## TWF2 – Twinfilin-2, Homo sapiens (entries 1 to 263 of 1053)

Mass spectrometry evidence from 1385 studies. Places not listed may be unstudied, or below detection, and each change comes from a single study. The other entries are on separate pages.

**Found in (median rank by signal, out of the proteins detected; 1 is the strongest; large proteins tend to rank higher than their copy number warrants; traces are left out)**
- microglia  #210 of 7200 (1 study)
- mature monocyte-derived dendritic cells (Homo sapiens with human herpesvirus 1)  #170 of 3800 (1 study)
- monocyte-derived mature dendritic cells (Homo sapiens with Human alphaherpesvirus 1)  #180 of 3900 (1 study)
- mature monocyte-derived dendritic cells (Homo sapiens with human herpesvirus 2)  #180 of 3800 (1 study)
- monocyte-derived mature dendritic cells (Homo sapiens with Human alphaherpesvirus 2)  #190 of 3900 (1 study)
- memory T cells  #230 of 5500 (1 study)
- platelets  #190 of 3100 (7 studies, 130 to 400)
- naive T cells  #250 of 5400 (1 study)
- mature monocyte-derived dendritic cells  #220 of 3800 (1 study)
- monocyte-derived mature dendritic cells  #240 of 3900 (1 study)
- CD3+ T cells  #220 of 3100 (1 study)
- thymus  #230 of 3100 (1 study)
- regulatory T cells  #250 of 3100 (1 study)
- umbilical cord blood  #220 of 2200 (1 study)
- conventional CD4+ T cells  #260 of 3000 (1 study)
- monocyte-derived macrophages  #300 of 3900 (10 studies, middle half 210 to 520)
- neutrophils  #260 of 2900 (5 studies, 240 to 970)
- dental pulp stem cells  #320 of 4400 (1 study)
- monocytes (Homo sapiens with Zika virus)  #280 of 2800 (1 study)
- iPSC-derived macrophages  #360 of 4500 (4 studies, 160 to 550)
- CD8+ T cell clones  #280 of 2800 (1 study)
- iPSC-derived microglia  #370 of 4800 (4 studies, 220 to 490)
- chronic lymphocytic leukemia cells  #340 of 3800 (3 studies, 220 to 600)
- blood platelets  #280 of 2600 (4 studies, 200 to 330)
- SKM-1 cells  #450 of 6000 (1 study)
- monocyte-derived dendritic cells  #270 of 2100 (1 study)
- cultured adipocytes  #460 of 6000 (1 study)
- leukemic stem/progenitor cells  #530 of 7800 (1 study)
- Merkel cell carcinoma xenograft tumor (Homo sapiens with Mus musculus)  #620 of 11000 (1 study)
- U-87 MG cells  #520 of 7400 (3 studies, 480 to 1200)
- BJ fibroblasts  #310 of 2500 (1 study)
- AML blasts  #470 of 5800 (2 studies, 450 to 490)
- lentoid bodies  #590 of 8700 (1 study)
- intestinal epithelial cell monolayers  #470 of 5500 (1 study)
- bronchial epithelial cells (Homo sapiens with Severe acute respiratory syndrome coronavirus 2)  #470 of 5400 (1 study)
- bronchial epithelial cells (Homo sapiens with Severe acute respiratory syndrome-related coronavirus)  #490 of 5400 (1 study)
- CD4+ T cells  #480 of 5200 (4 studies, 360 to 3300)
- SIG-M5 cells  #510 of 5800 (1 study)
- RS4;11 cells  #510 of 5800 (1 study)
- peripheral blood mononuclear cells  #520 of 5900 (5 studies, 310 to 720)
- WM239A cells  #580 of 7200 (1 study)
- blood neutrophils  #420 of 3800 (9 studies, middle half 350 to 650)
- lymphoma cell lines  #660 of 9100 (1 study)
- meibomian gland carcinoma cells  #420 of 3800 (1 study)
- PL-21 cells  #520 of 5700 (1 study)
- THP-1 macrophages (Homo sapiens with Vaccinia virus)  #590 of 7200 (1 study)
- SGBS preadipocytes  #360 of 2600 (1 study)
- endothelial cells  #470 of 4300 (1 study)
- low-density neutrophils  #400 of 3200 (1 study)
- peripheral blood leukocytes  #450 of 4100 (1 study)
- LX-2 cells  #610 of 7300 (2 studies, 600 to 620)
- enteroids  #570 of 6300 (1 study)
- PC-3 cells  #520 of 5200 (9 studies, middle half 450 to 630)
- SK-MEL-147 cells  #660 of 8000 (1 study)
- circulating osteoprogenitor cells  #400 of 2900 (1 study)
- placenta barrier model  #620 of 7000 (1 study)
- hTERT RPE-1 cells  #630 of 7100 (3 studies, 540 to 1400)
- iPSC-derived astrocytes (Homo sapiens with JC polyomavirus)  #650 of 7600 (1 study)
- skin-derived mast cells  #480 of 4100 (1 study)
- THP-1 macrophages  #480 of 4000 (10 studies, middle half 410 to 680)
- HCA2 fibroblasts  #340 of 2000 (1 study)
- internal thoracic artery endothelial cells  #430 of 3000 (1 study)
- intermediate monocytes  #500 of 4100 (1 study)
- COR-L24 cells  #730 of 8500 (1 study)
- PLB-985 cells  #610 of 5900 (1 study)
- WM-266-4 cells  #400 of 2500 (1 study)
- induced regulatory T cells  #480 of 3500 (1 study)
- HT-1080 cells  #570 of 5000 (5 studies, 330 to 1300)
- KMS-34 cells  #550 of 4700 (1 study)
- iPSC-derived myoblasts  #620 of 5700 (1 study)
- giant cell tumor of bone cells  #690 of 7000 (1 study)
- T2 cells  #560 of 4700 (1 study)
- HUVEC-CS cells  #630 of 5900 (1 study)
- endometrium  #520 of 4000 (1 study)
- JeKo-1 cells  #620 of 5500 (1 study)
- premotor cortex  #510 of 3700 (1 study)
- ME-1 cells  #640 of 5800 (1 study)
- HEL92.1.7 cells  #650 of 5800 (1 study)
- HMEC-1 cells  #500 of 3300 (1 study)
- mobilized peripheral blood CD34+ cells  #790 of 8300 (1 study)
- OCI cells  #470 of 2900 (1 study)
- SK-HEP-1 cells  #530 of 3600 (1 study)
- prefrontal cortex  #620 of 5000 (2 studies, 320 to 930)
- type 2 skeletal muscle fibers  #380 of 1900 (1 study)
- skeletal muscle myotubes  #520 of 3400 (2 studies, 450 to 580)
- luminal progenitor cells  #680 of 5800 (1 study)
- BT40 cells  #610 of 4600 (1 study)
- HEL cells  #660 of 5500 (1 study)
- A375 cells  #680 of 5800 (15 studies, middle half 610 to 890)
- SD-1 cells  #680 of 5700 (1 study)
- HPNE cells  #630 of 4900 (1 study)
- MD55A3 cells  #790 of 7700 (1 study)
- dermal lymphatic endothelial cells  #620 of 4600 (1 study)
- HepAD38 cells  #600 of 4400 (1 study)
- olfactory neuroepithelial cells  #490 of 2900 (1 study)
- OCI-AML5 cells  #700 of 5900 (1 study)
- THP-1 cells (Homo sapiens with Semliki Forest virus)  #640 of 4900 (1 study)
- MOLM-13 cells  #640 of 4800 (4 studies, 220 to 1600)
- peripheral blood leukemia cells  #690 of 5600 (3 studies, 520 to 730)
- A1847 cells  #610 of 4400 (1 study)
- kidney tubular epithelial cells  #880 of 9200 (1 study)
- bladder cancer cell lines  #640 of 4900 (1 study)
- type 1 skeletal muscle fibers  #400 of 1900 (1 study)
- skin organoid epidermis  #790 of 7100 (1 study)
- PSN1 cells  #900 of 8900 (1 study)
- Hs68 cells  #320 of 1200 (1 study)
- A375R cells  #720 of 5600 (1 study)
- 143B cells  #640 of 4500 (1 study)
- lung microvascular endothelial cells  #650 of 4600 (1 study)
- liver sinusoidal endothelial cells  #790 of 6800 (1 study)
- Hs 578T cells  #730 of 5600 (2 studies, 560 to 900)
- CD4+ CAR-T cells  #710 of 5100 (1 study)
- KG-1 cells  #770 of 6000 (1 study)
- monocytes  #540 of 2900 (4 studies, 340 to 800)
- macrophages  #600 of 3600 (2 studies, 250 to 960)
- BJ-5ta cells  #810 of 6400 (1 study)
- Kasumi-1 cells  #680 of 4500 (3 studies, 660 to 800)
- muscle-tendon tissue  #550 of 3000 (1 study)
- activated CD4+ T cells  #590 of 3400 (1 study)
- HL-60 cells  #680 of 4600 (6 studies, 540 to 920)
- CD34+ hematopoietic stem/progenitor cells  #850 of 7000 (1 study)
- ML-2 cells  #780 of 5800 (1 study)
- SU.86.86 cells  #910 of 7900 (1 study)
- peripheral blood AML blasts  #760 of 5500 (1 study)
- coronary artery endothelial cells  #640 of 3900 (4 studies, 320 to 1200)
- CD4+CCR6+ T cells  #730 of 5000 (1 study)
- myoblasts (Homo sapiens with Zika virus)  #590 of 3300 (1 study)
- ALL-SIL cells  #590 of 3300 (1 study)
- KGN cells  #660 of 4100 (3 studies, 510 to 740)
- N/TERT keratinocytes  #710 of 4700 (1 study)
- RD cells (Homo sapiens with Enterovirus A71)  #530 of 2600 (1 study)
- myospheres  #520 of 2500 (1 study)
- ERα-CALUX cells  #720 of 4700 (1 study)
- MUTZ-3 cells  #680 of 4200 (1 study)
- HFF-1 cells (Homo sapiens with Monkeypox virus)  #580 of 3000 (1 study)
- HPAC cells  #690 of 4300 (2 studies, 490 to 890)
- TIG-3 cells  #860 of 6700 (1 study)
- skin fibroblasts  #680 of 4100 (9 studies, middle half 640 to 1100)
- aortic valve  #660 of 3800 (1 study)
- SK-MEL-28 cells  #1100 of 11000 (1 study)
- HFF-1 cells  #730 of 4700 (4 studies, 550 to 790)
- Patu-T cells  #560 of 2800 (1 study)
- brain microvascular endothelial cells  #750 of 4900 (5 studies, 660 to 1400)
- P12-ICHIKAWA cells  #620 of 3300 (1 study)
- urinary bladder  #600 of 3100 (2 studies, 540 to 660)
- U937 cells  #800 of 5400 (6 studies, 420 to 1300)
- GSC456 glioblastoma stem cells  #910 of 7000 (1 study)
- U2OS cells  #770 of 5000 (19 studies, middle half 590 to 1000)
- CD34+ bone marrow cells  #700 of 4100 (1 study)
- OVCAR-8 cells  #850 of 6000 (3 studies, 630 to 1300)
- fibroblasts (Homo sapiens with human cytomegalovirus)  #890 of 6600 (1 study)
- U251 cells  #810 of 5400 (3 studies, 760 to 850)
- low-grade serous ovarian carcinoma cell lines  #820 of 5500 (1 study)
- Jurkat cells  #830 of 5600 (19 studies, middle half 740 to 1200)
- CD8+ T cells  #540 of 2400 (4 studies, 270 to 860)
- SK-N-SH cells (Homo sapiens with Severe acute respiratory syndrome coronavirus 2)  #760 of 4600 (1 study)
- UM-UC-3 cells  #720 of 4100 (2 studies, 640 to 790)
- AML cells  #850 of 5800 (4 studies, 720 to 1100)
- RKO cells  #840 of 5600 (8 studies, middle half 620 to 1300)
- MRC-5 cells (Homo sapiens with Simian adenovirus Y25 with Severe acute respiratory syndrome coronavirus 2)  #860 of 5900 (1 study)
- hepatic progenitor cells  #650 of 3400 (1 study)
- bone marrow mesenchymal stem cells  #710 of 4000 (3 studies, 640 to 990)
- cancer-associated fibroblasts  #920 of 6700 (2 studies, 790 to 1100)
- tumor-associated macrophages  #770 of 4700 (2 studies, 230 to 1300)
- OCI-AML2 cells  #820 of 5200 (2 studies, 710 to 930)
- bone marrow mesenchymal progenitor cells  #660 of 3500 (1 study)
- pancreatic cancer cells  #950 of 7000 (2 studies, 670 to 1200)
- CCRF-CEM cells  #690 of 3600 (1 study)
- dentate gyrus  #800 of 4900 (1 study)
- pancreatic stellate cells  #600 of 2800 (2 studies, 490 to 720)
- T-ALL cells  #800 of 4800 (2 studies, 770 to 830)
- intestinal organoid monolayers (Homo sapiens with microbial community)  #920 of 6300 (1 study)
- HCCLM3 cells  #880 of 5800 (1 study)
- left atrium  #840 of 5300 (1 study)
- T cells  #710 of 3700 (7 studies, 490 to 890)
- brown adipocytes  #640 of 3100 (1 study)
- Mono-Mac-6 cells  #900 of 6000 (1 study)
- dermal fibroblasts  #850 of 5300 (10 studies, middle half 760 to 1100)
- Tig120 fibroblasts  #680 of 3500 (1 study)
- UPMM2 cells  #640 of 3000 (1 study)
- THP-1 cells (Homo sapiens with Mycobacterium marinum)  #650 of 3100 (1 study)
- CD8+ CAR-T cells  #940 of 6400 (1 study)
- right atrial appendage  #740 of 3900 (1 study)
- glioma stem cells  #990 of 7000 (3 studies, 740 to 1800)
- inner annulus fibrosus  #370 of 970 (1 study)
- acute myeloid leukemia cells  #780 of 4300 (1 study)
- cytotrophoblast progenitor cells  #640 of 2900 (1 study)
- NB4 cells  #830 of 4900 (2 studies, 690 to 980)
- 1321N1 cells  #1200 of 11000 (1 study)
- HUVEC  #930 of 6000 (7 studies, 470 to 1700)
- MOLT-16 cells  #690 of 3400 (1 study)
- MRC-5 cells  #710 of 3500 (3 studies, 560 to 860)
- THP-1 cells  #800 of 4400 (19 studies, middle half 630 to 1400)
- PEER cells  #700 of 3400 (1 study)
- HBEC3-KT cells  #830 of 4600 (1 study)
- NCH82 cells  #620 of 2600 (1 study)
- mammary epithelial and breast cancer cell lines  #800 of 4300 (1 study)
- low-grade serous ovarian cancer cells  #710 of 3400 (1 study)
- pancreatic tumor  #1100 of 8200 (2 studies, 950 to 1300)
- KM12 cells  #910 of 5500 (2 studies, 670 to 1200)
- trophectoderm-like cells  #1100 of 8600 (1 study)
- LM3 cells  #900 of 5300 (1 study)
- ovarian tumor  #1100 of 7300 (3 studies, 730 to 1200)
- BLM cells  #1100 of 7700 (1 study)
- BT-549 cells  #960 of 5900 (4 studies, 610 to 1300)
- sputum  #540 of 1800 (3 studies, 460 to 730)
- EOL-1 cells  #960 of 5900 (1 study)
- KYSE-270 cells  #1100 of 8300 (1 study)
- mesenchymal stem cells  #1000 of 6300 (3 studies, 440 to 1900)
- MDA-MB-468 cells  #990 of 6200 (4 studies, 850 to 3300)
- HFF-1 cells (Homo sapiens with Human betaherpesvirus 5)  #900 of 5100 (1 study)
- right atrium  #920 of 5200 (2 studies)
- KBM-7 cells  #1100 of 7500 (1 study)
- PC-3 and PC-3M cells  #650 of 2600 (1 study)
- foreskin fibroblasts  #700 of 3000 (3 studies, 630 to 840)
- NBL-S cells  #800 of 3900 (1 study)
- leukocytes  #380 of 880 (1 study)
- myoblasts  #660 of 2700 (2 studies, 620 to 710)
- Calu-3 cells (Homo sapiens with Severe acute respiratory syndrome coronavirus 2)  #1100 of 7400 (4 studies, 900 to 2700)
- KM12C cells  #1100 of 6800 (1 study)
- UT-7 cells  #990 of 5900 (1 study)
- cultured cancer cells  #1200 of 8300 (1 study)
- urothelial tumoroids  #810 of 3800 (1 study)
- pericytes  #1100 of 6500 (1 study)
- naive B cells  #760 of 3300 (2 studies, 520 to 990)
- MEL202 R625G-DEG cells  #1200 of 7900 (1 study)
- lung tumor  #910 of 4700 (5 studies, 480 to 1400)
- SW480 cells  #1100 of 6700 (8 studies, middle half 810 to 1500)
- ileum  #790 of 3500 (1 study)
- metastatic pancreatic ductal adenocarcinoma tumor  #1100 of 7000 (1 study)
- tumor interstitial fluid  #630 of 2200 (1 study)
- cardiac fibroblasts  #750 of 3200 (2 studies, 520 to 980)
- SEM cells  #1200 of 8100 (1 study)
- RPE1 cells  #740 of 3000 (5 studies, 480 to 990)
- Capan-2 cells  #810 of 3700 (2 studies, 750 to 870)
- bronchial epithelial cells  #810 of 3600 (2 studies, 500 to 1100)
- SCaBER cells  #990 of 5400 (1 study)
- HK-2 cells (Homo sapiens with Severe acute respiratory syndrome coronavirus 2)  #890 of 4300 (1 study)
- cerebellum  #820 of 3700 (5 studies, 760 to 1800)
- LOUCY cells  #820 of 3600 (1 study)
- hepatocyte-like cells  #770 of 3300 (1 study)
- colon organoids  #780 of 3300 (3 studies, 330 to 2300)
- SH-SY5Y cells  #1100 of 7100 (15 studies, middle half 880 to 1800)
- mesangial cells  #1100 of 6800 (1 study)
- iPSC-derived endothelial cells  #1100 of 6700 (1 study)
- melanoma  #1200 of 7300 (3 studies, 840 to 1400)
- MM6 cells  #1100 of 5900 (1 study)
- bronchoalveolar lavage fluid (Homo sapiens with Severe acute respiratory syndrome coronavirus 2)  #370 of 720 (1 study)
- OCI-AML3 cells  #900 of 4300 (3 studies, 790 to 1000)
- HCT116 cells  #1000 of 5400 (31 studies, middle half 730 to 1400)
- cerebral cortex  #1000 of 5500 (5 studies, 680 to 1400)
- infrarenal aorta  #670 of 2300 (1 study)
- NCI-H838 cells  #780 of 3100 (1 study)
- MM.1S cells  #1000 of 5400 (7 studies, 750 to 1800)
- sonicate fluid  #600 of 1900 (2 studies, 550 to 650)
- SET-2 cells  #1100 of 5900 (1 study)
- SW1990 cells  #1200 of 7000 (1 study)
- HSB-2 cells  #800 of 3300 (1 study)
- dermal interstitial fluid  #500 of 1300 (1 study)
- glioblastoma cells  #1000 of 5000 (6 studies, 710 to 2200)
- pancreatic cancer cell lines  #840 of 3500 (1 study)
- pancreatic duct-like organoids  #1000 of 5200 (2 studies, 990 to 1000)
- MO3.13 cells  #800 of 3200 (1 study)